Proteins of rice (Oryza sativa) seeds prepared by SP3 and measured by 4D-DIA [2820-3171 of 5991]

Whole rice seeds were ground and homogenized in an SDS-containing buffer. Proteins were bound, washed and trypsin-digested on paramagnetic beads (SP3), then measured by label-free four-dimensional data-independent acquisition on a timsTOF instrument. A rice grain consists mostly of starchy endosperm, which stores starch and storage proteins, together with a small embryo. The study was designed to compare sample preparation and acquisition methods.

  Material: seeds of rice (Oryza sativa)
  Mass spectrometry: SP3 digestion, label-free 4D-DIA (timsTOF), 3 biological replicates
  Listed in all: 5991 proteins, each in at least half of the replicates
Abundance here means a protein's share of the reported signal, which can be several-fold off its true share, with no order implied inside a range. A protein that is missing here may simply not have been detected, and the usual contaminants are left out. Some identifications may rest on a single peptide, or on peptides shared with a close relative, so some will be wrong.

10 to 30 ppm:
Symbol	Accession	Name
ACA5	Q7X8B5	Calcium-transporting ATPase 5, plasma membrane-type
B1045F02.46	Q5ZB41	Ulp1 protease-like protein
B1096A10.22-1	A0A0P0VAG7	Os01g0855000 protein
B1130E07.18-1	B9G586	Uncharacterized protein
B1147A04.4-2	A0A979HJ81	Uncharacterized protein B1147A04.4-2
CC-1	Q0DI31	Cytochrome c
CENH3	Q6T367	Histone H3-like centromeric protein CENH3
CML16	Q5ZCK5	Probable calcium-binding protein CML16
CYP701A9	Q5Z5S6	Ent-kaurene oxidase-like 5
DER2	Q851X7	Derlin-2
DHN1	Q6ESR4	Dehydrin DHN1
DMAS1	Q10PE7	Deoxymugineic acid synthase 1
eIF4E	P48599	Eukaryotic translation initiation factor 4E-1
ELP3	Q7X7L3	Elongator complex protein 3
FTSH8	Q0DHL4	ATP-dependent zinc metalloprotease FTSH 8, mitochondrial
GK1	Q2QPW1	Guanylate kinase 1
GLUD1	Q6K508	Glutelin type-D 1
GYRA	Q7XZF7	Probable DNA gyrase subunit A, chloroplastic/mitochondrial
IDI2	Q0ITU1	Methylthioribose-1-phosphate isomerase
IRL4	Q6Z8P4	Plant intracellular Ras-group-related LRR protein 4
KIN14L	B9FS74	Kinesin-like protein KIN-14L
LOC_Os03g02514	Q10SN5	Hydrolase, alpha/beta fold family protein, expressed
LOC_Os03g10140	Q10QG1	Os03g0197800 protein
LOC_Os03g26960	Q10KF1	Expressed protein
LOC_Os10g11110	A0A5S6RDQ4	Expressed protein
LOC_Os11g17970	Q2R733	Os11g0282800 protein
LOC_Os11g31680	Q2R3J9	Retrotransposon protein, putative, unclassified, expressed
LOC_Os11g33120	Q2R351	Respiratory burst oxidase protein D, putative, expressed
LSM8	A0A0P0WRT3	U6 snRNA-associated Sm-like protein LSm8
MSBP2	Q9FVZ9	Membrane steroid-binding protein 2
MTK2	Q7XR60	Methylthioribose kinase 2
OJ1003_C06.101	Q69WG4	Uncharacterized protein
OJ1003_C06.126	A0A0P0X9N3	Esterase
OJ1008_F08.16	A0A0P0VKE1	RanBPM-like
OJ1012B02.10	A3AGC2	Os03g0265100 protein
OJ1119_A01.23-1	A0A5S6R9G6	Large ribosomal subunit protein bL9c
OJ1127_E01.125	Q0D539	Heterogeneous nuclear ribonucleoprotein A1
OJ1136_F03.24	A0A0P0X0V9	Calcium/calmodulin-dependent protein kinase
OJ1197_D06.113	B9FXD5	Os07g0498300 protein
OJ1211_G06.26	A3BVC6	Pectinesterase inhibitor domain-containing protein
OJ1311_D08.25	A3AC09	F-box domain-containing protein
OJ1340_C08.130	A0A0P0X981	Os07g0639600 protein
OJ1457_D07.109-1	Q69VT5	Type 1 RNA helicase
OJ1607A12.5	Q7G6Z6	Glutathione reductase
OJ1664_D08.108	A3BHS2	MutT-like protein
OJ1714_H10.152	Q0D8G1	Cell death associated protein
OJ1764_D01.10	A0A0P0WLY5	Decapping nuclease
OJ991214_12.17	A3ATR5	OJ991214_12.17 protein
Os01g0110700	A0A0P0UXD2	phosphoenolpyruvate carboxylase
Os01g0127300	A0A0P0UXH2	Os01g0127300 protein
Os01g0231800	B7E7Z2	Os01g0231800 protein
Os01g0232400	A0A0N7KCL9	Os01g0232400 protein
Os01g0233000	Q0JPA6	Salt stress root protein RS1
Os01g0268800	A0A0P0V0S5	Os01g0268800 protein
Os01g0273800	A0A0P0V1H9	indole-3-pyruvate monooxygenase
Os01g0349400	A0A8J8YLW7	Serine/threonine-protein phosphatase
Os01g0549400	Q5JKF2	DEAD-box ATP-dependent RNA helicase 40
Os01g0588800	A0A0P0V4L9	Protein arginine methyltransferase NDUFAF7
Os01g0614500	A0A0P0V565	Os01g0614500 protein
Os01g0644200	A2ZVY1	Os01g0644200 protein
Os01g0666800	A0A0P0V678	Protein VACUOLELESS1
Os01g0688200	A0A0P0V6T5	Os01g0688200 protein
Os01g0691700	A0A0P0V6S6	Serine/threonine-protein phosphatase
Os01g0694900	B9EYY6	Clathrin assembly protein AP180 short form-like
Os01g0709400	A0A0P0V787	Os01g0709400 protein
Os01g0715800	A0A0P0V7B7	Os01g0715800 protein
Os01g0736300	Q942B3	Glycosyltransferase
Os01g0772600	A0A8J8XR92	non-specific serine/threonine protein kinase
Os01g0786800	B9ETP0	Os01g0786800 protein
Os01g0805400	A0A0P0V9C4	Glycosyltransferase
Os01g0876900	Q8L4C2	Os01g0876900 protein
Os01g0926700	Q8S1X7	Probable glucuronosyltransferase Os01g0926700
Os01g0934100	Q0JGA6	Os01g0934100 protein
Os01g0945800	A0A979HJY3	Os01g0945800 protein
Os01g0966300	A0A8J8YSH3	Alpha-MPP
Os01g0971500	A0A0P0VDH8	Cytochrome b5
Os01g0974000	A0A8J8XFR2	ABC-type transport system-like
Os02g0130000	A0A0P0VEI3	Os02g0130000 protein
Os02g0139700	Q6Z2X6	Cycloartenol synthase
Os02g0141300	B9F2N4	GHMP kinase-like protein
Os02g0169900	B9F3A0	Inositol-1-monophosphatase
Os02g0177900	Q6ETN0	Os02g0177900 protein
Os02g0180200	A0A0P0VFJ5	Os02g0180200 protein
Os02g0180500	A3A3T3	Chorismate mutase
Os02g0191300	A3A410	Amino acid transporter A1
Os02g0203700	A3A4B0	Os02g0203700 protein
Os02g0237000	A0A5S6RC65	Peroxidase
Os02g0302700	A0A0P0VI38	Nicotianamine aminotransferase A
Os02g0321800	A3A665	Endoplasmic reticulum transmembrane protein
Os02g0437800	A0A0P0VIH2	Os02g0437800 protein
Os02g0496900	A0A0P0VJ81	Os02g0496900 protein
Os02g0503900	A0A0P0VJC7	Cytochrome P450
Os02g0521300	Q0E0U8	Copine III
Os02g0608400	A0A0P0VLS6	Mitochondrial proton/calcium exchanger protein
Os02g0611400	Q6K643	Os02g0611400 protein
Os02g0631000	B9F177	Os02g0631000 protein
Os02g0641800	Q6H7S2	DEAD-box ATP-dependent RNA helicase 8
Os02g0714600	Q6ZFT5	Ribose-phosphate pyrophosphokinase 4
Os02g0717100	Q6ZGV2	Os02g0717100 protein
Os02g0751100	A0A0N7KG39	Os02g0751100 protein
Os02g0752200	A0A0P0VQ41	Beta-D-xylosidase
Os02g0787300	Q6K4Q0	Os02g0787300 protein
Os02g0822200	A3ACT2	Ubiquitin carboxyl-terminal hydrolase
Os02g0832800	B9F4Q0	Alpha-1,3-mannosyl-glycoprotein 2-beta-N-acetylglucosaminyltransferase
Os03g0109700	B9FAD5	Os03g0109700 protein
Os03g0131300	A0A8J8XUU8	Os03g0131300 protein
Os03g0166000	Q0DUV2	Os03g0166000 protein
Os03g0187000	A0A8J8XSZ3	Os03g0187000 protein
Os03g0214400	B9F665	Os03g0214400 protein
Os03g0268900	A0A8J8Y625	Os03g0268900 protein
Os03g0278400	A0A8J8XGN0	Os03g0278400 protein
Os03g0288300	Q0DSU1	Os03g0288300 protein
Os03g0289200	A0A8J8YHT2	Protein YIP
Os03g0298400	Q0DSN1	Os03g0298400 protein
Os03g0321800	Q0DSB1	lipoyl(octanoyl) transferase
Os03g0352800	A3AHY9	Acyl carrier protein
Os03g0367000	A0A8J8XD90	peptidylprolyl isomerase
Os03g0668900	Q7Y180	Acidic leucine-rich nuclear phosphoprotein 32-related protein 2
Os03g0679700	Q0DPM7	Os03g0679700 protein
Os03g0681400	Q0DPL8	E2 ubiquitin-conjugating enzyme
Os03g0683700	Q0DPL1	Os03g0683700 protein
Os03g0691400	A3ALL4	Os03g0691400 protein
Os03g0699400	Q0DPD6	Os03g0699400 protein
Os03g0710900	A0A0N7KHX3	Protein CASP
Os03g0722500	Q0DP13	Os03g0722500 protein
Os03g0745600	B7F9F6	Os03g0745600 protein
Os03g0760200	A0A0P0W3D4	Os03g0760200 protein
Os03g0761500	A3AMX9	Os03g0761500 protein
Os03g0849600	A0A0P0W5K7	Conserved oligomeric Golgi complex subunit 2
Os03g40310	A3AK71	Peptidyl-prolyl cis-trans isomerase
Os04g0244800	A0A0P0W892	OSJNBa0091C12.3 protein
Os04g0337500	Q0JE32	Probable aldo-keto reductase 1
Os04g0348300	A0A0P0W9C3	Os04g0348300 protein
Os04g0382300	A0A0P0W9T3	OSJNBa0072D21.10 protein
Os04g0409900	Q4JF04	Alkaline/neutral invertase
Os04g0412200	A3ATN1	Ferredoxin
Os04g0429300	A0A0N7KJ26	Os04g0429300 protein
Os04g0452000	Q7XQU7	Probable protein phosphatase 2C 41
Os04g0452400	A0A0P0WB62	Os04g0452400 protein
Os04g0480400	B7EFQ5	Os04g0480400 protein
Os04g0501600	A0A0P0WCF3	Os04g0501600 protein
Os04g0604300	A0A0P0WEM4	Xyloglucan endotransglucosylase/hydrolase
Os04g0606400	A0A0P0WEF7	alpha-1,2-Mannosidase
Os04g0606800	A3AX75	OSJNBa0035M09.15 protein
Os04g0685800	A0A0P0WGN9	Os04g0685800 protein
Os05g0110300	B7ED30	Os05g0110300 protein
Os05g0122900	B9FM78	BLE1 protein
Os05g0125500	Q75IM9	Isovaleryl-CoA dehydrogenase, mitochondrial
Os05g0145600	B9FME6	Os05g0145600 protein
Os05g0160100	B9FHN7	Os05g0160100 protein
Os05g0335100	B9FGR4	Os05g0335100 protein
Os05g0378900	B9FHT9	Conserved oligomeric Golgi complex subunit 5
Os05g0389400	A0A0P0WLZ4	Os05g0389400 protein
Os05g0400800	B9FPI1	Phosphoribosylformimino-5-aminoimidazole carboxamide ribotide isomerase
Os05g0436100	A0A0P0WMV7	Os05g0436100 protein
Os05g0437300	A0A8J8YT17	Os05g0437300 protein
Os05g0455700	A0A0P0WNA7	uracil phosphoribosyltransferase
Os05g0457700	A0A0P0WNB9	Os05g0457700 protein
Os05g0474400	A0A0P0WNP0	PRA1 family protein
Os05g0481600	B9FJW4	NADH dehydrogenase [ubiquinone] 1 alpha subcomplex subunit 1
Os05g0513200	A0A0P0WPJ6	Os05g0513200 protein
Os05g0529400	B9FH28	Os05g0529400 protein
Os05g0535700	Q0DGF1	Os05g0535700 protein
Os05g0559900	Q688Z1	Os05g0559900 protein
Os05g0571100	Q65XL5	Protein WHAT'S THIS FACTOR 1 homolog, chloroplastic
Os06g0114500	Q5VRM3	Os06g0114500 protein
Os06g0147800	B9FRH2	mitogen-activated protein kinase kinase
Os06g0163200	B9FRN4	Os06g0163200 protein
Os06g0184800	A0A0P0WTN7	Low temperature and salt responsive protein-like
Os06g0274200	B9FSQ2	H/ACA ribonucleoprotein complex subunit 2
Os06g0300600	A0A0N7KLZ3	Decoy
Os06g0301300	A0A0N7KLZ4	Os06g0301300 protein
Os06g0489500	A0A0P0WX09	tRNA(adenine(34)) deaminase
Os06g0573600	Q5Z7L0	Beta-galactosidase 9
Os06g0617800	Q69XQ6	Ribose-phosphate pyrophosphokinase 2, chloroplastic
Os06g0651200	A0A0N7KMI4	Os06g0651200 protein
Os06g0664300	A0A0P0WZU8	Os06g0664300 protein
Os06g0666600	A0A0P0X033	Glyceraldehyde-3-phosphate dehydrogenase
Os06g0677500	A0A0P0X031	Geranylgeranyl transferase type-2 subunit alpha
Os06g0713100	Q0D9J5	Os06g0713100 protein
Os07g0186400	A0A0P0X312	Os07g0186400 protein
Os07g0205000	A0A0P0X3F5	Os07g0205000 protein
Os07g0419200	Q7F268	Os07g0419200 protein
Os07g0455100	A0A0P0X610	Os07g0455100 protein
Os07g0585100	A0A0N7KNR8	Os07g0585100 protein
Os07g0586500	A0A0P0X882	Os07g0586500 protein
Os07g0602200	B9FYA4	Os07g0602200 protein
Os07g0633600	Q0D4D4	Os07g0633600 protein
Os07g0655400	A0A0P0X9T3	Os07g0655400 protein
Os07g0664300	Q0D3V1	Os07g0664300 protein
Os07g0674100	Q0D3P7	UDP-glucuronate decarboxylase
Os08g0102700	A0A0P0XB99	Harpin-induced protein 1 family (HIN1)-like
Os08g0107100	Q0J8K6	Os08g0107100 protein
Os08g0110500	A0A0P0XB34	RING-type E3 ubiquitin transferase
Os08g0116400	A0A8J8YJ31	Os08g0116400 protein
Os08g0119000	B9FYT1	COP9 signalosome complex subunit 3
Os08g0122000	Q0J8B7	Serine/threonine protein phosphatase 2A regulatory subunit
Os08g0151400	B9FZ34	Small nuclear ribonucleoprotein E
Os08g0178100	A0A0P0XCK3	Os08g0178100 protein
Os08g0243900	Q6Z0T9	Os08g0243900 protein
Os08g0339200	A3BS40	GEKO1
Os08g0374000	A3BSK1	Os08g0374000 protein
Os08g0430200	A3BTC8	Ubiquitin receptor RAD23
Os08g0459300	B9G194	Os08g0459300 protein
Os08g0530400	Q6ZI98	Moco containing protein(OsMCP)
Os08g0531000	Q0J471	Purple acid phosphatase
Os09g0407900	A0A0P0XLM2	Os09g0407900 protein
Os09g0425900	A0A0P0XN52	Os09g0425900 protein
Os09g0476800	A0A0P0XN58	Fasciclin-like arabinogalactan-protein 2-like
Os09g0514900	A3C0L8	Os09g0514900 protein
Os09g0521400	A0A0P0XQA5	Hydroxymethylglutaryl-CoA synthase
Os09g0544900	B9FNE4	Os09g0544900 protein
Os09g0558000	Q653S3	Probable protein phosphatase 2C 70
Os09g0560700	Q0IZM2	Molybdenum cofactor sulfurase protein-like
Os09g0572400	Q0IZF4	ATP-binding cassette transporter
Os10g0412100	Q0IXR4	Os10g0412100 protein
Os10g0415600	Q0IXP9	Acylamino-acid-releasing enzyme 1
Os10g0457500	Q7XDP2	Inosine triphosphate pyrophosphatase
Os10g0464400	A3C5J0	riboflavin kinase
Os10g0483000	A0A0P0XVE9	Nascent polypeptide-associated complex subunit beta
Os10g0490800	A0A8J8YML7	Os10g0490800 protein
Os10g0503500	Q0IWK3	Malic enzyme
Os10g0505700	Q0IWJ3	Os10g0505700 protein
Os10g0527800	Q7G7F4	glutathione transferase
Os10g0573700	A0A5S6RAE5	Carnitine/acylcarnitine translocase
Os10g0580200	A3C7P6	ADP-ribosylation factor
Os11g0162200	A0A0P0XZK6	Cytochrome b-c1 complex subunit 6
Os11g0242100	B9GA45	Non-lysosomal glucosylceramidase
Os11g0525800	A0A8J8Y3T6	Os11g0525800 protein
Os11g0533400	C7J996	Os11g0533400 protein
Os11g0546100	Q0IS89	Os11g0546100 protein
Os11g0637501	A0A0P0Y530	Os11g0637501 protein
Os11g0660300	Q0IR99	Os11g0660300 protein
Os11g0687200	A0A0P0Y5F2	Os11g0687200 protein
Os12g0514900	Q0IN12	Os12g0514900 protein
Os12g0548650	A0A0P0YB48	Os12g0548650 protein
Os12g0557400	Q0IMP0	Os12g0557400 protein
Os12g0586400	A0A0P0YBU3	Os12g0586400 protein
Os12g0596900	A0A8J8YGR6	Os12g0596900 protein
OSJNBa0017E08.10	A0A5S6R9Z8	Pre-mRNA splicing factor
OSJNBa0019D11.4	Q7X7Q3	OSJNBa0019D11.4 protein
OSJNBa0032G11.16	A0A0P0W5X9	Serine/threonine protein phosphatase 2A regulatory subunit
OSJNBa0039O18.8	B9FH99	Beta 1,3-glucanase
OSJNBa0042I09.10	B9F7H8	E3 ubiquitin-protein ligase RNF170
OSJNBa0042I09.24	A0A0P0W5Q1	Nicotinate phosphoribosyltransferase
OSJNBa0047E24.28	A0A0P0W371	Protein-lysine N-methyltransferase Os03g0749900
OSJNBa0065F09.11	A3AIQ1	GTP-binding protein
OSJNBa0073G17.1	A0A0P0VHV3	WD repeat protein
OSJNBa0090O10.18	Q0DVS8	Molybdate-anion transporter
OSJNBa0090O10.21	A0A0P0VS75	Os03g0115100 protein
OSJNBa0091D06.15	Q7XQQ7	Elongation factor G, mitochondrial
OSJNBb0008G24.26	Q8RUM9	Amidophosphoribosyltransferase
OSJNBb0020O11.15	Q7XM58	OSJNBb0020O11.15 protein
OSJNBb0022F23.5	Q7XR25	OSJNBb0022F23.5 protein
OSJNBb0027B08.33	A3APB2	Hydrolase
OSJNBb0049A16.4	A0A5S6RAW7	C-myc binding protein
OSJNBb0060J21.19	A3ANI4	Beta-1,3 glucanase
OSJNBb0062P14.116-1	A0A0P0X5I3	ORMDL2
OsJ_02219	A2ZUD3	RWD domain-containing protein
OsJ_02775	A0A8U0WPJ7	Carbonic anhydrase
OsJ_02939	B9EYI2	60S ribosomal protein L18a
OsJ_03050	B9EYN9	Protein-lysine N-methyltransferase OsJ_03050
OsJ_03210	B9EZ35	Histone-binding protein RBBP4 N-terminal domain-containing protein
OsJ_05800	B9F3W5	Nuclear pore complex protein NUP205
OsJ_06316	B9F537	Uncharacterized protein
OsJ_06714	B9EZZ2	Importin N-terminal domain-containing protein
OsJ_07697	A3A9I1	MSP domain-containing protein
OsJ_07798	A3A9S7	Aspartate/glutamate/uridylate kinase domain-containing protein
OsJ_08055	A3AAG5	Methyltransferase type 11 domain-containing protein
OsJ_08095	B9F214	Zinc finger RING-H2-type domain-containing protein
OsJ_08290	A0A8J8XS69	EF-hand domain-containing protein
OsJ_09005	B9F4P8	1,3-beta-glucan synthase
OsJ_09181	B9FAG7	diaminohydroxyphosphoribosylaminopyrimidine deaminase
OsJ_09688	B9F5K1	NAD-dependent epimerase/dehydratase domain-containing protein
OsJ_09874	B9F648	Suppressor of forked domain-containing protein
OsJ_10217	B9F754	Importin N-terminal domain-containing protein
OsJ_10496	A0A8J8YQ41	40S ribosomal protein S7
OsJ_10603	B9F838	GPN-loop GTPase
OsJ_11229	B9F8Y9	Guanine nucleotide exchange factor SPIKE 1
OsJ_11367	A0A8J8YM15	amino-acid N-acetyltransferase
OsJ_12166	B9FAP3	Plasma membrane ATPase
OsJ_12187	A3ALM6	Uncharacterized protein
OsJ_12189	A3ALM8	Uncharacterized protein
OsJ_12508	B9FBQ7	Deoxyhypusine synthase
OsJ_12657	B9F5T1	Ankyrin
OsJ_12710	A0A8J8YMM7	BOS complex subunit TMEM147
OsJ_13578	A3AQB5	Peptidyl-prolyl cis-trans isomerase
OsJ_14987	A3AUB7	Alpha/beta hydrolase fold-3 domain-containing protein
OsJ_14995	A0A8J8XV81	Uncharacterized protein
OsJ_15196	A0A8J8XLC9	Isopropylmalate dehydrogenase-like domain-containing protein
OsJ_16488	B9FCY1	Protein pelota homolog
OsJ_17269	B9FHR3	Transmembrane 9 superfamily member
OsJ_18743	B9FPW2	beta-glucosidase
OsJ_20419	B9FRY5	Glycosyltransferase
OsJ_22445	B9FQL8	Cadmium/zinc-transporting ATPase HMA1, chloroplastic
OsJ_22867	A3BFZ0	Casein kinase II subunit alpha
OsJ_22874	B9FV80	Peroxidase
OsJ_23192	B9FVM5	valine--tRNA ligase
OsJ_23316	B9FVT7	PPIase cyclophilin-type domain-containing protein
OsJ_23692	B9FWD9	CMP/dCMP-type deaminase domain-containing protein
OsJ_23840	A3BIL8	Tryptophanyl-tRNA synthetase
OsJ_24047	A3BJ75	Protein kinase domain-containing protein
OsJ_24300	B9FXA9	PCI domain-containing protein
OsJ_24592	B9FXP9	X8 domain-containing protein
OsJ_25303	A0A8J8Y7G5	dTMP kinase
OsJ_25347	B9FUI2	Uncharacterized protein
OsJ_27935	B9G1S8	Calcium-transporting ATPase
OsJ_28255	A3BVP3	Protein-L-isoaspartate O-methyltransferase
OsJ_28853	B9G2V5	Nudix hydrolase domain-containing protein
OsJ_30016	B9G4K4	Reticulon-like protein
OsJ_30230	B9G4W2	Protein DETOXIFICATION
OsJ_30270	B9G4Z1	Nudix hydrolase domain-containing protein
OsJ_30308	A0A8J8XVP4	Cytochrome b561, DM13 and DOMON domain-containing protein
OsJ_31091	B9G817	Mevalonate kinase
OsJ_31274	B9G5E7	Glycoside hydrolase family 5 domain-containing protein
OsJ_31893	A0A8J8YNT1	Exportin-1/Importin-beta-like domain-containing protein
OsJ_32967	A0A8J8Y193	peptidylprolyl isomerase
OsJ_33355	B9G9Z2	Carboxypeptidase
OsJ_34736	B9G8Q8	AAA+ ATPase domain-containing protein
OsJ_35408	B9GC51	protein-synthesizing GTPase
OsJ_35450	B9GC70	Dehydrogenase E1 component domain-containing protein
OsJ_36177	B9GD98	Uncharacterized protein
P0020C11.12-1	A0A0P0VKJ8	Os02g0564200 protein
P0021G06.113	A3BI93	Os07g0249600 protein
P0039H02.111	Q7XID8	proline--tRNA ligase
P0046G12.50-1	A0A0P0XNR9	Lecithin diacylglycerol cholesterol acyltransferase
P0417G05.18	Q9LDG0	Receptor-like kinase
P0486F07.32-2	A3BQM0	SET-domain transcriptional regulator-like protein
P0502H06.44-1	Q0DB81	3-hydroxyisobutyryl-CoA hydrolase
P0504A05.5	Q6ETP2	Calcium-transporting ATPase
P0512H04.9-1	A3BXT3	Os09g0346700 protein
P0543C11.17-1	A0A0P0VI37	TOG domain-containing protein
P0622F03.43-1	A3BF01	Xyloglucan endotransglucosylase/hydrolase
P0692C11.36-1	A0A8J8YJX4	Os01g0707300 protein
PAB1	Q10KF0	Proteasome subunit alpha type-2
PAL	P14717	Phenylalanine ammonia-lyase
PAS2B/PAS2A	Q5ZEJ0	Very-long-chain (3R)-3-hydroxyacyl-CoA dehydratase PASTICCINO 2B
PDS	Q0DUI8	15-cis-phytoene desaturase, chloroplastic/chromoplastic
PRMT1	Q0J2C6	Protein arginine N-methyltransferase 1
psbF	P0C401	Cytochrome b559 subunit beta
RAB16B	Q2R4Z5	Dehydrin Rab16B
RGP2	Q40723	Ras-related protein RGP2
SAPK8	Q7Y0B9	Serine/threonine-protein kinase SAPK8
SAT5	Q0DGG8	Probable serine acetyltransferase 5
SKP20	Q651E8	SKP1-like protein 20
SPPL1	Q7G7C7	Signal peptide peptidase-like 1
TOR	Q0DJS1	Serine/threonine-protein kinase TOR
TUBB6	Q76FS3	Tubulin beta-6 chain
UAM3	Q6Z4G3	UDP-arabinopyranose mutase 3
UREG	Q6AUF3	Urease accessory protein G
VTE1	Q6K7V6	Probable tocopherol cyclase, chloroplastic
XIP	Q5WMW5	Xylanase inhibitor protein XIP